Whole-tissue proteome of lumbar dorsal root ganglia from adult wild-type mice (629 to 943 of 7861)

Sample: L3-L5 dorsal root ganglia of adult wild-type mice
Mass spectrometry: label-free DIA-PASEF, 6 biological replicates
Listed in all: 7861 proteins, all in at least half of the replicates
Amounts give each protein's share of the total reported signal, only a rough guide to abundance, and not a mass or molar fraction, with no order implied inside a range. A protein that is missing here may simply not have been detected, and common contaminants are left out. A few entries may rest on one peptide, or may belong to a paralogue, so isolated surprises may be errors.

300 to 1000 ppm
Acsl1 (Long-chain-fatty-acid--CoA ligase 1) [P41216]; Adk (Adenosine kinase) [P55264]; Ahcyl1/Ahcyl2 (S-adenosylhomocysteine hydrolase-like protein 1) [Q80SW1]; Ap2m1 (AP-2 complex subunit mu) [P84091]; Ap2s1 (AP-2 complex subunit sigma) [P62743]; Apoo (MICOS complex subunit Mic26) [Q9DCZ4]; Arpc1b (Actin-related protein 2/3 complex subunit 1B) [Q9WV32]; Atp2b1/Atp2b4 (Plasma membrane calcium-transporting ATPase 1) [G5E829]; Atp5mc2 (ATP synthase F(0) complex subunit C2, mitochondrial) [P56383].
Atp5pf (ATP synthase peripheral stalk subunit F6, mitochondrial) [P97450]; Atp6v1e1 (V-type proton ATPase subunit E 1) [P50518]; Ca3 (Carbonic anhydrase 3) [P16015]; Cadm3 (Cell adhesion molecule 3) [Q99N28]; Cand1 (Cullin-associated NEDD8-dissociated protein 1) [Q6ZQ38]; Cox5a (Cytochrome c oxidase subunit 5A, mitochondrial) [P12787]; Cyb5a (Cytochrome b5) [P56395]; Dync1li1 (Cytoplasmic dynein 1 light intermediate chain 1) [Q8R1Q8]; Ehd1/Ehd3 (EH domain-containing protein 1) [Q9WVK4].
Eif3c (Eukaryotic translation initiation factor 3 subunit C) [Q8R1B4]; Elavl4 (ELAV-like protein 4) [Q61701]; Etfdh (Electron transfer flavoprotein-ubiquinone oxidoreductase, mitochondrial) [Q921G7]; Fau (Ubiquitin-like FUBI-ribosomal protein eS30 fusion protein) [P62862]; Fdps (Farnesyl pyrophosphate synthase) [Q920E5]; Fga (Fibrinogen alpha chain) [E9PV24]; Fkbp8 (Peptidyl-prolyl cis-trans isomerase FKBP8) [O35465]; Flna (Filamin-A) [Q8BTM8]; Gdi2 (Rab GDP dissociation inhibitor beta) [Q61598].
Gls (Glutaminase kidney isoform, mitochondrial) [D3Z7P3]; Gnas; Hmgcs1 (Hydroxymethylglutaryl-CoA synthase, cytoplasmic) [Q8JZK9]; Hpx (Hemopexin) [Q91X72]; Kpnb1 (Importin subunit beta-1) [P70168]; Lmnb1 (Lamin-B1) [P14733]; Mars1 (Methionine--tRNA ligase, cytoplasmic) [Q68FL6]; Me1 (NADP-dependent malic enzyme) [P06801]; Nacad (NAC-alpha domain-containing protein 1) [Q5SWP3].
Ndufs2 (NADH dehydrogenase [ubiquinone] iron-sulfur protein 2, mitochondrial) [Q91WD5]; Nucb1 (Nucleobindin-1) [Q02819]; Nudcd1 (NudC domain-containing protein 1) [Q6PIP5]; Ola1 (Obg-like ATPase 1) [Q9CZ30]; Otub1 (Ubiquitin thioesterase OTUB1) [Q7TQI3]; Pcbp2 (Poly(rC)-binding protein 2) [Q61990]; Pfkp (ATP-dependent 6-phosphofructokinase, platelet type) [Q9WUA3]; Ppp3ca (Protein phosphatase 3 catalytic subunit alpha) [P63328]; Psmb1 (Proteasome subunit beta type-1) [O09061].
Psmd2 (26S proteasome non-ATPase regulatory subunit 2) [Q8VDM4]; Qdpr (Dihydropteridine reductase) [Q8BVI4]; Rps29 (Small ribosomal subunit protein uS14) [P62274]; S100a10 (Protein S100-A10) [P08207]; Sdhb (Succinate dehydrogenase [ubiquinone] iron-sulfur subunit, mitochondrial) [Q9CQA3]; Septin8 (Septin-8) [Q8CHH9]; Septin9 (Septin-9) [Q80UG5]; Srsf2 (Serine/arginine-rich splicing factor 2) [Q62093]; Syncrip (Heterogeneous nuclear ribonucleoprotein Q) [Q7TMK9].
Tardbp (TAR DNA-binding protein 43) [Q921F2]; Tomm34 (Mitochondrial import receptor subunit TOM34) [Q9CYG7]; Tpm3 (Tropomyosin alpha-3 chain) [P21107]; Tpp2 (Tripeptidyl-peptidase 2) [Q64514]; Uqcrq (Cytochrome b-c1 complex subunit 8) [Q9CQ69]; Usp15 (Ubiquitin carboxyl-terminal hydrolase 15) [Q8R5H1]; Vapa (Vesicle-associated membrane protein-associated protein A) [Q9WV55].

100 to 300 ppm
Abcb9 (ABC-type oligopeptide transporter ABCB9) [Q9JJ59]; Acadm (Medium-chain specific acyl-CoA dehydrogenase, mitochondrial) [P45952]; Acadvl (Very long-chain specific acyl-CoA dehydrogenase, mitochondrial) [P50544]; Acot13 (Acyl-coenzyme A thioesterase 13) [Q9CQR4]; Actr2 (Actin-related protein 2) [P61161]; Actr3 (Actin-related protein 3) [Q99JY9]; Acyp2 (Acylphosphatase-2) [P56375]; Add3 (Gamma-adducin) [Q9QYB5]; Ahsa1 (Activator of 90 kDa heat shock protein ATPase homolog 1) [Q8BK64].
Ak1 (Adenylate kinase isoenzyme 1) [Q9R0Y5]; Ak3 (GTP:AMP phosphotransferase AK3, mitochondrial) [Q9WTP7]; Akap12 (A-kinase anchor protein 12) [Q9WTQ5]; Aldh6a1 (Methylmalonate-semialdehyde/malonate-semialdehyde dehydrogenase [acylating], mitochondrial) [Q9EQ20]; Alyref (THO complex subunit 4) [O08583]; Anp32a (Acidic leucine-rich nuclear phosphoprotein 32 family member A) [O35381]; Anxa7 (Annexin A7) [Q07076]; Ap1b1/Ap2b1 (AP-1 complex subunit beta-1) [O35643]; Ap2a1/Ap2a2 (AP-2 complex subunit alpha-1) [P17426].
Ap2b1 (AP-2 complex subunit beta) [Q9DBG3]; Ap3b2 (AP-3 complex subunit beta-2) [Q9JME5]; Aqp1 (Aquaporin-1) [Q02013]; Arcn1 (Coatomer subunit delta) [Q5XJY5]; Arf4 (ADP-ribosylation factor 4) [P61750]; Arl6ip5 (PRA1 family protein 3) [Q8R5J9]; Arpc5 (Actin-related protein 2/3 complex subunit 5) [Q9CPW4]; Art3 (Ecto-ADP-ribosyltransferase 3) [Q8R2G4]; Asrgl1 (Isoaspartyl peptidase/L-asparaginase) [Q8C0M9].
Atp6v0c (V-type proton ATPase 16 kDa proteolipid subunit c) [P63082]; Blvrb (Flavin reductase (NADPH)) [Q923D2]; Btf3 (Transcription factor BTF3) [Q64152]; Ca2 (Carbonic anhydrase 2) [P00920]; Cacybp (Calcyclin-binding protein) [Q9CXW3]; Calu (Calumenin) [O35887]; Camk2b/Camk2g (Calcium/calmodulin-dependent protein kinase type II subunit beta) [P28652]; Camk2g (Calcium/calmodulin-dependent protein kinase type II subunit gamma) [Q923T9]; Capza1/Capza2 (F-actin-capping protein subunit alpha-1) [P47753].
Capza2 (F-actin-capping protein subunit alpha-2) [P47754]; Cbr1 (Carbonyl reductase [NADPH] 1) [P48758]; Cc2d1b (Coiled-coil and C2 domain-containing protein 1B) [Q8BRN9]; Ces1c (Carboxylesterase 1C) [P23953]; Chchd3 (MICOS complex subunit Mic19) [Q9CRB9]; Cma1 (Chymase) [P21844]; Cmas (N-acylneuraminate cytidylyltransferase) [Q99KK2]; Cmpk1 (UMP-CMP kinase) [Q9DBP5]; Cnpy2 (Protein canopy homolog 2) [Q9QXT0].
Cntfr (Ciliary neurotrophic factor receptor subunit alpha) [O88507]; Col14a1 (Collagen alpha-1(XIV) chain) [Q80X19]; Col18a1 (Collagen alpha-1(XVIII) chain) [P39061]; Col6a5 (Collagen alpha-5(VI) chain) [A6H584]; Copa (Coatomer subunit alpha) [Q8CIE6]; Coro1a (Coronin-1A) [O89053]; Cotl1 (Coactosin-like protein) [Q9CQI6]; Cp (Ceruloplasmin) [Q61147]; Cpne3 (Copine-3) [Q8BT60].
Ctnna1/Ctnna2 (Catenin alpha-1) [P26231]; Ctnnal1 (Alpha-catulin) [O88327]; Ctps2 (CTP synthase 2) [P70303]; Dbn1 (Drebrin) [Q9QXS6]; Dclk1 (Serine/threonine-protein kinase DCLK1) [Q9JLM8]; Dctn2 (Dynactin subunit 2) [Q99KJ8]; Ddt (D-dopachrome decarboxylase) [O35215]; Ddx1 (ATP-dependent RNA helicase DDX1) [Q91VR5]; Ddx17/Ddx5 (Probable ATP-dependent RNA helicase DDX17) [Q501J6].
Ddx39b (Spliceosome RNA helicase Ddx39b) [Q9Z1N5]; Ddx6 (Probable ATP-dependent RNA helicase DDX6) [P54823]; Dhrs1 (Dehydrogenase/reductase SDR family member 1) [Q99L04]; Dhx36 (ATP-dependent DNA/RNA helicase DHX36) [Q8VHK9]; Dhx9 (ATP-dependent RNA helicase A) [O70133]; Dmd (Dystrophin) [P11531]; Dnajb1 (DnaJ homolog subfamily B member 1) [Q9QYJ3]; Dnajc17 (DnaJ homolog subfamily C member 17) [Q91WT4]; Dnm2/Dnm3 (Dynamin-2) [P39054].
Dnm3 (Dynamin-3) [Q8BZ98]; Dpt (Dermatopontin) [Q9QZZ6]; Drp2 (Dystrophin-related protein 2) [Q05AA6]; Dst (Dystonin) [Q91ZU6]; Dstn (Destrin) [Q9R0P5]; Dusp15 (Dual specificity protein phosphatase 15) [Q8R4V2]; Dync1li2 (Cytoplasmic dynein 1 light intermediate chain 2) [Q6PDL0]; Dynll2 (Dynein light chain 2, cytoplasmic) [Q9D0M5]; Echs1 (Enoyl-CoA hydratase, mitochondrial) [Q8BH95].
Ehd4 (EH domain-containing protein 4) [Q9EQP2]; Ehhadh (Peroxisomal bifunctional enzyme) [Q9DBM2]; Eif1a/Eif1ax (Eukaryotic translation initiation factor 1A) [Q60872]; Eif3a (Eukaryotic translation initiation factor 3 subunit A) [P23116]; Eif3b (Eukaryotic translation initiation factor 3 subunit B) [Q8JZQ9]; Eif3e (Eukaryotic translation initiation factor 3 subunit E) [P60229]; Eif3g (Eukaryotic translation initiation factor 3 subunit G) [Q9Z1D1]; Eif3h (Eukaryotic translation initiation factor 3 subunit H) [Q91WK2]; Eif3l (Eukaryotic translation initiation factor 3 subunit L) [Q8QZY1].
Eif4g1 (Eukaryotic translation initiation factor 4 gamma 1) [Q6NZJ6]; Eml5 (Echinoderm microtubule-associated protein-like 5) [Q8BQM8]; Ephx1 (Epoxide hydrolase 1) [Q9D379]; Esyt1 (Extended synaptotagmin-1) [Q3U7R1]; Ewsr1 (RNA-binding protein EWS) [Q61545]; Fabp5 (Fatty acid-binding protein 5) [Q05816]; Farsa (Phenylalanine--tRNA ligase alpha subunit) [Q8C0C7]; Fat4 (Protocadherin Fat 4) [Q2PZL6]; Fgb (Fibrinogen beta chain) [Q8K0E8].
Fgf1 (Fibroblast growth factor 1) [P61148]; Fgg (Fibrinogen gamma chain) [Q8VCM7]; Fis1 (Mitochondrial fission 1 protein) [Q9CQ92]; Flnb (Filamin-B) [Q80X90]; Flot2 (Flotillin-2) [Q60634]; Ftl1 (Ferritin light chain 1) [P29391]; Fxr1 (RNA-binding protein FXR1) [Q61584]; Gaa (Lysosomal alpha-glucosidase) [P70699]; Gjc3 (Gap junction gamma-3 protein) [Q921C1].
Glod4 (Glyoxalase domain-containing protein 4) [Q9CPV4]; Glrx3 (Glutaredoxin-3) [Q9CQM9]; Gnai1/Gnai2/Gnai3 (Guanine nucleotide-binding protein G(i) subunit alpha-1) [B2RSH2]; Gnai3 (Guanine nucleotide-binding protein G(i) subunit alpha-3) [Q9DC51]; Gpx1 (Glutathione peroxidase 1) [P11352]; Gstm5 (Glutathione S-transferase Mu 5) [P48774]; H2ac11/H2ac12/H2ac13/… (Histone H2A type 1-G) [C0HKE5]; Hars1 (Histidine--tRNA ligase, cytoplasmic) [Q61035]; Hdlbp (Vigilin) [Q8VDJ3].
Hnrnpm (Heterogeneous nuclear ribonucleoprotein M) [Q9D0E1]; Hnrnpul2 (Heterogeneous nuclear ribonucleoprotein U-like protein 2) [Q00PI9]; Hpcal1 (Hippocalcin-like protein 1) [P62748]; Hprt1 (Hypoxanthine-guanine phosphoribosyltransferase) [P00493]; Hras/Kras/Nras (GTPase HRas) [Q61411]; Hsd17b12 (Very-long-chain 3-oxoacyl-CoA reductase) [O70503]; Hsd17b4 (Peroxisomal multifunctional enzyme type 2) [P51660]; Hspa1a/Hspa1b (Heat shock 70 kDa protein 1A) [Q61696]; Hspa4l (Heat shock 70 kDa protein 4L) [P48722].
Hsph1 (Heat shock protein 105 kDa) [Q61699]; Idh2 (Isocitrate dehydrogenase [NADP], mitochondrial) [P54071]; Idh3g (Isocitrate dehydrogenase [NAD] subunit gamma 1, mitochondrial) [P70404]; Ighg (Ig gamma-2A chain C region, A allele) [P01863]; Ighg1; Ilk (Scaffold protein ILK) [O55222]; Impa1 (Inositol monophosphatase 1) [O55023]; Iqgap2 (Ras GTPase-activating-like protein IQGAP2) [Q3UQ44]; Kars1 (Lysine--tRNA ligase) [Q99MN1].
Kcnab2 (Voltage-gated potassium channel subunit beta-2) [P62482]; Khdrbs1 (KH domain-containing, RNA-binding, signal transduction-associated protein 1) [Q60749]; Klc1 (Kinesin light chain 1) [O88447]; Klc2 (Kinesin light chain 2) [O88448]; Lamp2 (Lysosome-associated membrane glycoprotein 2) [P17047]; Large1 (Xylosyl- and glucuronyltransferase LARGE1) [Q9Z1M7]; Lsamp (Limbic system-associated membrane protein) [Q8BLK3]; Lta4h (Leukotriene A-4 hydrolase) [P24527]; Maoa (Amine oxidase [flavin-containing] A) [Q64133].
Map2k1/Map2k2 (Dual specificity mitogen-activated protein kinase kinase 1) [P31938]; Mapre2 (Microtubule-associated protein RP/EB family member 2) [Q8R001]; Mapt (Microtubule-associated protein tau) [P10637]; Matr3 (Matrin-3) [Q8K310]; Mecp2 (Methyl-CpG-binding protein 2) [Q9Z2D6]; Mif (Macrophage migration inhibitory factor) [P34884]; Mtch1 (Mitochondrial carrier homolog 1) [Q791T5]; Mtdh (Protein LYRIC) [Q80WJ7]; Mug1 (Murinoglobulin-1) [P28665].
Myo1c (Unconventional myosin-Ic) [Q9WTI7]; Nap1l1/Nap1l4 (Nucleosome assembly protein 1-like 1) [P28656]; Nap1l4 (Nucleosome assembly protein 1-like 4) [Q78ZA7]; Napa (Alpha-soluble NSF attachment protein) [Q9DB05]; NARS1; Ndufa10 (NADH dehydrogenase [ubiquinone] 1 alpha subcomplex subunit 10, mitochondrial) [Q99LC3]; Ndufb11 (NADH dehydrogenase [ubiquinone] 1 beta subcomplex subunit 11, mitochondrial) [O09111]; Ndufb5 (NADH dehydrogenase [ubiquinone] 1 beta subcomplex subunit 5, mitochondrial) [Q9CQH3]; Ndufb9 (NADH dehydrogenase [ubiquinone] 1 beta subcomplex subunit 9) [Q9CQJ8].
Ndufs4 (NADH dehydrogenase [ubiquinone] iron-sulfur protein 4, mitochondrial) [Q9CXZ1]; Ndufv1 (NADH dehydrogenase [ubiquinone] flavoprotein 1, mitochondrial) [Q91YT0]; Ndufv2 (NADH dehydrogenase [ubiquinone] flavoprotein 2, mitochondrial) [Q9D6J6]; Nipsnap2 (Protein NipSnap homolog 2) [O55126]; Nme2 (Nucleoside diphosphate kinase B) [Q01768]; Nomo1 (BOS complex subunit NOMO1) [Q6GQT9]; Nsdhl (Sterol-4-alpha-carboxylate 3-dehydrogenase, decarboxylating) [Q9R1J0]; Nsfl1c (NSFL1 cofactor p47) [Q9CZ44]; Orm3 (Alpha-1-acid glycoprotein 3) [Q63805].
Pacsin1 (Protein kinase C and casein kinase substrate in neurons protein 1) [Q61644]; Pafah1b1 (Platelet-activating factor acetylhydrolase IB subunit beta) [P63005]; Pc (Pyruvate carboxylase, mitochondrial) [Q05920]; Pcmt1 (Protein-L-isoaspartate(D-aspartate) O-methyltransferase) [P23506]; Pcyox1 (Prenylcysteine oxidase 1) [Q9CQF9]; Pcyox1l (Prenylcysteine oxidase 1-like) [Q8C7K6]; Pgm1 (Phosphoglucomutase-1) [Q9D0F9]; Pgrmc1 (Membrane-associated progesterone receptor component 1) [O55022]; Phb.
Pitpna (Phosphatidylinositol transfer protein alpha isoform) [P53810]; Pls3 (Plastin-3) [Q99K51]; Ppp1ca/Ppp1cb/Ppp1cc (Serine/threonine-protein phosphatase PP1-alpha catalytic subunit) [P62137]; Ppp1cb (Serine/threonine-protein phosphatase PP1-beta catalytic subunit) [P62141]; Ppp3r1 (Calcineurin subunit B type 1) [Q63810]; Ppt1 (Palmitoyl-protein thioesterase 1) [O88531]; Prdx4 (Peroxiredoxin-4) [O08807]; Prkca (Protein kinase C alpha type) [P20444]; Prkcsh (Glucosidase 2 subunit beta) [O08795].
Prps1/Prps2 (Ribose-phosphate pyrophosphokinase 1) [Q9D7G0]; Psap (Prosaposin) [Q61207]; Psat1 (Phosphoserine aminotransferase) [Q99K85]; Psma3 (Proteasome subunit alpha type-3) [O70435]; Psmb2 (Proteasome subunit beta type-2) [Q9R1P3]; Psmb7 (Proteasome subunit beta type-7) [P70195]; Psmc5 (26S proteasome regulatory subunit 8) [P62196]; Psmd1 (26S proteasome non-ATPase regulatory subunit 1) [Q3TXS7]; Psmd11 (26S proteasome non-ATPase regulatory subunit 11) [Q8BG32].
Purb (Transcriptional regulator protein Pur-beta) [O35295]; Rab10 (Ras-related protein Rab-10) [P61027]; Rab18 (Ras-related protein Rab-18) [P35293]; Rab2a (Ras-related protein Rab-2A) [P53994]; Rab6a/Rab6b (Ras-related protein Rab-6A) [P35279]; Rala/Ralb (Ras-related protein Ral-A) [P63321]; Rap1b (Ras-related protein Rap-1b) [Q99JI6]; Rbx1 (E3 ubiquitin-protein ligase RBX1) [P62878]; Rpl36 (Large ribosomal subunit protein eL36) [P47964].
Rpl37a (Large ribosomal subunit protein eL43) [P61514]; Rps15 (Small ribosomal subunit protein uS19) [P62843]; Rtn1 (Reticulon-1) [Q8K0T0]; Sacm1l (Phosphatidylinositol-3-phosphatase SAC1) [Q9EP69]; Sar1a/Sar1b (Small COPII coat GTPase SAR1A) [P36536]; Scrn1 (Secernin-1) [Q9CZC8]; Serpinb1a (Leukocyte elastase inhibitor A) [Q9D154]; Serpinc1 (Antithrombin-III) [P32261]; Sh3d21 (SH3 domain-containing protein 21) [Q7TSG5].
Slc12a2 (Solute carrier family 12 member 2) [P55012]; Slc25a11 (Mitochondrial 2-oxoglutarate/malate carrier protein) [Q9CR62]; Slc2a1 (Solute carrier family 2, facilitated glucose transporter member 1) [P17809]; Slc3a2 (Amino acid transporter heavy chain SLC3A2) [P10852]; Slc44a1 (Choline transporter-like protein 1) [Q6X893]; Slc44a2 (Choline transporter-like protein 2) [Q8BY89]; Slc4a4 (Electrogenic sodium bicarbonate cotransporter 1) [O88343]; Smarcc1/Smarcc2 (SWI/SNF complex subunit SMARCC1) [P97496]; Snd1 (Staphylococcal nuclease domain-containing protein 1) [Q78PY7].
Snrpd3 (Small nuclear ribonucleoprotein Sm D3) [P62320]; Sorbs1 (Sorbin and SH3 domain-containing protein 1) [Q62417]; Ssb (Lupus La protein homolog) [P32067]; Ssr1 (Translocon-associated protein subunit alpha) [Q9CY50]; Stx12 (Syntaxin-12) [Q9ER00]; Sub1 (Activated RNA polymerase II transcriptional coactivator p15) [P11031]; Suclg1 (Succinate--CoA ligase [ADP/GDP-forming] subunit alpha, mitochondrial) [Q9WUM5]; Synm (Synemin) [Q70IV5]; Tars1 (Threonine--tRNA ligase 1, cytoplasmic) [Q9D0R2].
Tgm2 (Protein-glutamine gamma-glutamyltransferase 2) [P21981]; Them6 (Protein THEM6) [Q80ZW2]; Tln1 (Talin-1) [P26039]; Tmc7 (Transmembrane channel-like protein 7) [Q8C428]; Tmx2 (Thioredoxin-related transmembrane protein 2) [Q9D710]; Tmx3 (Protein disulfide-isomerase TMX3) [Q8BXZ1]; Tmx4 (Thioredoxin-related transmembrane protein 4) [Q8C0L0]; Tns2/Tns3 (Tensin-2) [Q8CGB6]; Tomm22 (Mitochondrial import receptor subunit TOM22 homolog) [Q9CPQ3].
Trap1 (Heat shock protein 75 kDa, mitochondrial) [Q9CQN1]; Tubb6 (Tubulin beta-6 chain) [Q922F4]; U2af1 (Splicing factor U2AF 35 kDa subunit) [Q9D883]; Upf1 (Regulator of nonsense transcripts 1) [Q9EPU0]; Uqcr10 (Cytochrome b-c1 complex subunit 9) [Q8R1I1]; Usp14 (Ubiquitin carboxyl-terminal hydrolase 14) [Q9JMA1]; Vamp2/Vamp3 (Vesicle-associated membrane protein 2) [P63044]; Wars1 (Tryptophan--tRNA ligase, cytoplasmic) [P32921]; Wbp2 (WW domain-binding protein 2) [P97765].
Yars1 (Tyrosine--tRNA ligase, cytoplasmic) [Q91WQ3]; Ybx1 (Y-box-binding protein 1) [P62960].